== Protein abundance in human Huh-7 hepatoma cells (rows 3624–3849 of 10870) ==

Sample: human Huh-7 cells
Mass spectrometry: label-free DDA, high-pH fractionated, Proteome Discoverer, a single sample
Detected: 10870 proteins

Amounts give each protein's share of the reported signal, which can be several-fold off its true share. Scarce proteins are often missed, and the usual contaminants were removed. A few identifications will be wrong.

3624. SRC (Proto-oncogene tyrosine-protein kinase Src) [28 ppm]
3625. XRCC4 (DNA repair protein XRCC4) [28 ppm]
3626. APPL2 (DCC-interacting protein 13-beta) [28 ppm]
3627. ZNF318 (Zinc finger protein 318) [28 ppm]
3628. RBM42 (RNA-binding protein 42) [28 ppm]
3629. BCS1L (Mitochondrial chaperone BCS1) [28 ppm]
3630. IFNGR1 (Interferon gamma receptor 1) [28 ppm]
3631. MFAP1 (Microfibrillar-associated protein 1) [28 ppm]
3632. SIK2 (Serine/threonine-protein kinase SIK2) [28 ppm]
3633. MED20 (Mediator of RNA polymerase II transcription subunit 20) [28 ppm]
3634. NDUFA3 (NADH dehydrogenase [ubiquinone] 1 alpha subcomplex subunit 3) [28 ppm]
3635. TBC1D17 (TBC1 domain family member 17) [28 ppm]
3636. ZNF704 (Zinc finger protein 704) [28 ppm]
3637. MED17 (Mediator of RNA polymerase II transcription subunit 17) [28 ppm]
3638. ATAD1 (Outer mitochondrial transmembrane helix translocase) [28 ppm]
3639. PPP1R18 (Phostensin) [28 ppm]
3640. HELZ (Probable helicase with zinc finger domain) [28 ppm]
3641. CC2D1B (Coiled-coil and C2 domain-containing protein 1B) [28 ppm]
3642. QSOX2 (Sulfhydryl oxidase 2) [28 ppm]
3643. PARG (Poly(ADP-ribose) glycohydrolase) [28 ppm]
3644. HMG20B (SWI/SNF-related matrix-associated actin-dependent regulator of chromatin subfamily E member 1-related) [28 ppm]
3645. TRMT61A (tRNA (adenine(58)-N(1))-methyltransferase catalytic subunit TRMT61A) [28 ppm]
3646. ERLEC1 (Endoplasmic reticulum lectin 1) [28 ppm]
3647. SNRPE (Small nuclear ribonucleoprotein E) [28 ppm]
3648. HSDL1 (Inactive hydroxysteroid dehydrogenase-like protein 1) [28 ppm]
3649. NDUFA7 (NADH dehydrogenase [ubiquinone] 1 alpha subcomplex subunit 7) [28 ppm]
3650. POGLUT2 (Protein O-glucosyltransferase 2) [28 ppm]
3651. MORC3 (MORC family CW-type zinc finger protein 3) [28 ppm]
3652. DTX3L (E3 ubiquitin-protein ligase DTX3L) [28 ppm]
3653. RAB40C (Ras-related protein Rab-40C) [28 ppm]
3654. AKR1C1 (Aldo-keto reductase family 1 member C1) [28 ppm]
3655. DDX19A (ATP-dependent RNA helicase DDX19A) [28 ppm]
3656. GINS1 (DNA replication complex GINS protein PSF1) [28 ppm]
3657. TAX1BP3 (Tax1-binding protein 3) [28 ppm]
3658. ERF (ETS domain-containing transcription factor ERF) [28 ppm]
3659. DERL1 (Derlin-1) [28 ppm]
3660. OSBPL10 (Oxysterol-binding protein-related protein 10) [28 ppm]
3661. RAD54L2 (Helicase ARIP4) [28 ppm]
3662. MANBA (Beta-mannosidase) [28 ppm]
3663. CRELD2 (Protein disulfide isomerase CRELD2) [28 ppm]
3664. UBR1 (E3 ubiquitin-protein ligase UBR1) [28 ppm]
3665. OSTF1 (Osteoclast-stimulating factor 1) [28 ppm]
3666. SIPA1L1 (Signal-induced proliferation-associated 1-like protein 1) [28 ppm]
3667. NOTCH2 (Neurogenic locus notch homolog protein 2) [28 ppm]
3668. PRIM2 (DNA primase large subunit) [28 ppm]
3669. TNFRSF10B (Tumor necrosis factor receptor superfamily member 10B) [28 ppm]
3670. Q6ZSR9 (Uncharacterized protein FLJ45252) [28 ppm]
3671. TGFBI (Transforming growth factor-beta-induced protein ig-h3) [28 ppm]
3672. GPRC5C (G-protein coupled receptor family C group 5 member C) [28 ppm]
3673. RABGGTB (Geranylgeranyl transferase type-2 subunit beta) [28 ppm]
3674. SLU7 (Pre-mRNA-splicing factor SLU7) [28 ppm]
3675. SLC20A1 (Sodium-dependent phosphate transporter 1) [28 ppm]
3676. DMAC2 (Distal membrane-arm assembly complex protein 2) [28 ppm]
3677. PDCD2L (Programmed cell death protein 2-like) [27 ppm]
3678. GNG12 (Guanine nucleotide-binding protein G(I)/G(S)/G(O) subunit gamma-12) [27 ppm]
3679. ALDH1L1 (Cytosolic 10-formyltetrahydrofolate dehydrogenase) [27 ppm]
3680. TPRN (Taperin) [27 ppm]
3681. N4BP1 (NEDD4-binding protein 1) [27 ppm]
3682. POTEF (POTE ankyrin domain family member F) [27 ppm]
3683. MAP3K7 (Mitogen-activated protein kinase kinase kinase 7) [27 ppm]
3684. COQ8A (Atypical kinase COQ8A, mitochondrial) [27 ppm]
3685. EPS8L3 (Epidermal growth factor receptor kinase substrate 8-like protein 3) [27 ppm]
3686. PRCC (Proline-rich protein PRCC) [27 ppm]
3687. VPS52 (Vacuolar protein sorting-associated protein 52 homolog) [27 ppm]
3688. CDK6 (Cyclin-dependent kinase 6) [27 ppm]
3689. CSTF2T (Cleavage stimulation factor subunit 2 tau variant) [27 ppm]
3690. PDPK1 (3-phosphoinositide-dependent protein kinase 1) [27 ppm]
3691. RAB3B (Ras-related protein Rab-3B) [27 ppm]
3692. NCOR2 (Nuclear receptor corepressor 2) [27 ppm]
3693. POLG (DNA polymerase subunit gamma-1) [27 ppm]
3694. WASHC4 (WASH complex subunit 4) [27 ppm]
3695. SCAF1 (Splicing factor, arginine/serine-rich 19) [27 ppm]
3696. TMED4 (Transmembrane emp24 domain-containing protein 4) [27 ppm]
3697. CFH (Complement factor H) [27 ppm]
3698. MRPS26 (Small ribosomal subunit protein mS26) [27 ppm]
3699. PPIC (Peptidyl-prolyl cis-trans isomerase C) [27 ppm]
3700. MARCHF5 (E3 ubiquitin-protein ligase MARCHF5) [27 ppm]
3701. CARM1 (Histone-arginine methyltransferase CARM1) [27 ppm]
3702. CHMP6 (Charged multivesicular body protein 6) [27 ppm]
3703. LGR4 (Leucine-rich repeat-containing G-protein coupled receptor 4) [27 ppm]
3704. BRD2 (Bromodomain-containing protein 2) [27 ppm]
3705. RGS10 (Regulator of G-protein signaling 10) [27 ppm]
3706. ZBTB10 (Zinc finger and BTB domain-containing protein 10) [27 ppm]
3707. ASCC2 (Activating signal cointegrator 1 complex subunit 2) [27 ppm]
3708. DNAJC1 (DnaJ homolog subfamily C member 1) [27 ppm]
3709. NIT1 (Deaminated glutathione amidase) [27 ppm]
3710. EIF4EBP1 (Eukaryotic translation initiation factor 4E-binding protein 1) [27 ppm]
3711. ERAL1 (GTPase Era, mitochondrial) [27 ppm]
3712. BRCC3 (Lys-63-specific deubiquitinase BRCC36) [27 ppm]
3713. SEC61G (Protein transport protein Sec61 subunit gamma) [27 ppm]
3714. SPRYD4 (SPRY domain-containing protein 4) [27 ppm]
3715. RER1 (Protein RER1) [27 ppm]
3716. ARL1 (ADP-ribosylation factor-like protein 1) [27 ppm]
3717. NUDT1 (Oxidized purine nucleoside triphosphate hydrolase) [27 ppm]
3718. SYNGR2 (Synaptogyrin-2) [27 ppm]
3719. ARHGEF12 (Rho guanine nucleotide exchange factor 12) [27 ppm]
3720. EARS2 (Nondiscriminating glutamyl-tRNA synthetase EARS2, mitochondrial) [27 ppm]
3721. CDPF1 (Cysteine-rich DPF motif domain-containing protein 1) [27 ppm]
3722. EIF4ENIF1 (Eukaryotic translation initiation factor 4E transporter) [27 ppm]
3723. PFDN1 (Prefoldin subunit 1) [27 ppm]
3724. MRRF (Ribosome-recycling factor, mitochondrial) [27 ppm]
3725. SIN3B (Paired amphipathic helix protein Sin3b) [27 ppm]
3726. DGCR8 (Microprocessor complex subunit DGCR8) [27 ppm]
3727. MELK (Maternal embryonic leucine zipper kinase) [27 ppm]
3728. CCNK (Cyclin-K) [27 ppm]
3729. GPHN (Gephyrin) [27 ppm]
3730. SHROOM2 (Protein Shroom2) [27 ppm]
3731. STX4 (Syntaxin-4) [27 ppm]
3732. NDUFB7 (NADH dehydrogenase [ubiquinone] 1 beta subcomplex subunit 7) [27 ppm]
3733. CMIP (C-Maf-inducing protein) [26 ppm]
3734. CABIN1 (Calcineurin-binding protein cabin-1) [26 ppm]
3735. VAMP7 (Vesicle-associated membrane protein 7) [26 ppm]
3736. DDRGK1 (DDRGK domain-containing protein 1) [26 ppm]
3737. MCM3AP (Germinal-center associated nuclear protein) [26 ppm]
3738. PALS1 (Protein PALS1) [26 ppm]
3739. ZNF670 (Zinc finger protein 670) [26 ppm]
3740. TARBP2 (RISC-loading complex subunit TARBP2) [26 ppm]
3741. FIBP (Acidic fibroblast growth factor intracellular-binding protein) [26 ppm]
3742. ATG7 (Ubiquitin-like modifier-activating enzyme ATG7) [26 ppm]
3743. SRSF10 (Serine/arginine-rich splicing factor 10) [26 ppm]
3744. PPP2CA (Serine/threonine-protein phosphatase 2A catalytic subunit alpha isoform) [26 ppm]
3745. CARMIL1 (F-actin-uncapping protein LRRC16A) [26 ppm]
3746. HK1 (Hexokinase-1) [26 ppm]
3747. KDM5A (Lysine-specific demethylase 5A) [26 ppm]
3748. TMEM131 (Transmembrane protein 131) [26 ppm]
3749. FCHO2 (F-BAR domain only protein 2) [26 ppm]
3750. LRRC1 (Leucine-rich repeat-containing protein 1) [26 ppm]
3751. MINK1 (Misshapen-like kinase 1) [26 ppm]
3752. RING1 (E3 ubiquitin-protein ligase RING1) [26 ppm]
3753. PDE4DIP (Myomegalin) [26 ppm]
3754. FECH (Ferrochelatase, mitochondrial) [26 ppm]
3755. DAPK1 (Death-associated protein kinase 1) [26 ppm]
3756. TPM1 (Tropomyosin alpha-1 chain) [26 ppm]
3757. B3GAT3 (Galactosylgalactosylxylosylprotein 3-beta-glucuronosyltransferase 3) [26 ppm]
3758. ARG2 (Arginase-2, mitochondrial) [26 ppm]
3759. ARHGAP21 (Rho GTPase-activating protein 21) [26 ppm]
3760. NCAPG2 (Condensin-2 complex subunit G2) [26 ppm]
3761. ZNF148 (Zinc finger protein 148) [26 ppm]
3762. ZNF516 (Zinc finger protein 516) [26 ppm]
3763. SDF2 (Stromal cell-derived factor 2) [26 ppm]
3764. ZGPAT (Zinc finger CCCH-type with G patch domain-containing protein) [26 ppm]
3765. SGCE (Epsilon-sarcoglycan) [26 ppm]
3766. SPAST (Spastin) [26 ppm]
3767. ABCB10 (ATP-binding cassette sub-family B member 10, mitochondrial) [26 ppm]
3768. HSBP1 (Heat shock factor-binding protein 1) [26 ppm]
3769. GINS2 (DNA replication complex GINS protein PSF2) [26 ppm]
3770. NOL11 (Nucleolar protein 11) [26 ppm]
3771. ISY1 (Pre-mRNA-splicing factor ISY1 homolog) [26 ppm]
3772. ZNF346 (Zinc finger protein 346) [26 ppm]
3773. SYNPO (Synaptopodin) [26 ppm]
3774. BRAF (Serine/threonine-protein kinase B-raf) [26 ppm]
3775. SLC44A2 (Choline transporter-like protein 2) [26 ppm]
3776. FRYL (Protein furry homolog-like) [26 ppm]
3777. QSER1 (Glutamine and serine-rich protein 1) [26 ppm]
3778. TCHP (Trichoplein keratin filament-binding protein) [26 ppm]
3779. RAPGEF6 (Rap guanine nucleotide exchange factor 6) [26 ppm]
3780. PPT1 (Palmitoyl-protein thioesterase 1) [26 ppm]
3781. POGLUT1 (Protein O-glucosyltransferase 1) [26 ppm]
3782. KRAS (GTPase KRas) [26 ppm]
3783. PIK3R2 (Phosphatidylinositol 3-kinase regulatory subunit beta) [26 ppm]
3784. XIAP (E3 ubiquitin-protein ligase XIAP) [26 ppm]
3785. SYDE1 (Rho GTPase-activating protein SYDE1) [26 ppm]
3786. ARID4B (AT-rich interactive domain-containing protein 4B) [26 ppm]
3787. AMACR (Alpha-methylacyl-CoA racemase) [26 ppm]
3788. PIN4 (Peptidyl-prolyl cis-trans isomerase NIMA-interacting 4) [26 ppm]
3789. UCK2 (Uridine-cytidine kinase 2) [26 ppm]
3790. SRCAP (Helicase SRCAP) [26 ppm]
3791. TTC17 (Tetratricopeptide repeat protein 17) [26 ppm]
3792. ERCC3 (General transcription and DNA repair factor IIH helicase/translocase subunit XPB) [26 ppm]
3793. ACBD5 (Acyl-CoA-binding domain-containing protein 5) [26 ppm]
3794. MYO5A (Unconventional myosin-Va) [26 ppm]
3795. PRKACA (cAMP-dependent protein kinase catalytic subunit alpha) [26 ppm]
3796. QPCTL (Glutaminyl-peptide cyclotransferase-like protein) [26 ppm]
3797. LRIG3 (Leucine-rich repeats and immunoglobulin-like domains protein 3) [26 ppm]
3798. CORO7 (Coronin-7) [26 ppm]
3799. LLPH (Protein LLP homolog) [26 ppm]
3800. CMAS (N-acylneuraminate cytidylyltransferase) [26 ppm]
3801. SRP19 (Signal recognition particle 19 kDa protein) [26 ppm]
3802. HEBP2 (Heme-binding protein 2) [26 ppm]
3803. COG8 (Conserved oligomeric Golgi complex subunit 8) [26 ppm]
3804. BABAM1 (BRISC and BRCA1-A complex member 1) [26 ppm]
3805. LRCH3 (DISP complex protein LRCH3) [26 ppm]
3806. CRYBG3 (Very large A-kinase anchor protein) [26 ppm]
3807. CASP2 (Caspase-2) [26 ppm]
3808. SSR3 (Translocon-associated protein subunit gamma) [26 ppm]
3809. RFX1 (MHC class II regulatory factor RFX1) [26 ppm]
3810. MARK1 (Serine/threonine-protein kinase MARK1) [26 ppm]
3811. FBXL18 (F-box/LRR-repeat protein 18) [26 ppm]
3812. PICK1 (PRKCA-binding protein) [26 ppm]
3813. UBP1 (Upstream-binding protein 1) [26 ppm]
3814. MRPL20 (Large ribosomal subunit protein bL20m) [26 ppm]
3815. MSH3 (DNA mismatch repair protein Msh3) [26 ppm]
3816. NUDCD2 (NudC domain-containing protein 2) [26 ppm]
3817. RBFOX2 (RNA binding protein fox-1 homolog 2) [26 ppm]
3818. RCC1L (RCC1-like G exchanging factor-like protein) [25 ppm]
3819. SEMA4C (Semaphorin-4C) [25 ppm]
3820. PDCD4 (Programmed cell death protein 4) [25 ppm]
3821. COIL (Coilin) [25 ppm]
3822. NCOA7 (Nuclear receptor coactivator 7) [25 ppm]
3823. CRLF3 (Cytokine receptor-like factor 3) [25 ppm]
3824. C9orf78 (Splicing factor C9orf78) [25 ppm]
3825. SLC5A6 (Sodium-dependent multivitamin transporter) [25 ppm]
3826. ATF7IP (Activating transcription factor 7-interacting protein 1) [25 ppm]
3827. DLG5 (Disks large homolog 5) [25 ppm]
3828. GSTM1 (Glutathione S-transferase Mu 1) [25 ppm]
3829. FRRS1 (Ferric-chelate reductase 1) [25 ppm]
3830. FAHD2A (Oxaloacetate tautomerase FAHD2A, mitochondrial) [25 ppm]
3831. DEGS1 (Sphingolipid delta(4)-desaturase DES1) [25 ppm]
3832. CDKN2AIP (CDKN2A-interacting protein) [25 ppm]
3833. RDH13 (Retinol dehydrogenase 13) [25 ppm]
3834. DMD (Dystrophin) [25 ppm]
3835. KAT7 (Histone acetyltransferase KAT7) [25 ppm]
3836. ITPKA (Inositol-trisphosphate 3-kinase A) [25 ppm]
3837. UBR7 (Putative E3 ubiquitin-protein ligase UBR7) [25 ppm]
3838. FOXK2 (Forkhead box protein K2) [25 ppm]
3839. HDAC3 (Histone deacetylase 3) [25 ppm]
3840. BLM (RecQ-like DNA helicase BLM) [25 ppm]
3841. MOB4 (MOB-like protein phocein) [25 ppm]
3842. RAB4B (Ras-related protein Rab-4B) [25 ppm]
3843. HAAO (3-hydroxyanthranilate 3,4-dioxygenase) [25 ppm]
3844. TMEM11 (Transmembrane protein 11, mitochondrial) [25 ppm]
3845. NUDT9 (ADP-ribose pyrophosphatase, mitochondrial) [25 ppm]
3846. FANCD2 (Fanconi anemia group D2 protein) [25 ppm]
3847. TTC4 (Tetratricopeptide repeat protein 4) [25 ppm]
3848. INTS12 (Integrator complex subunit 12) [25 ppm]
3849. INTS11 (Integrator complex subunit 11) [25 ppm]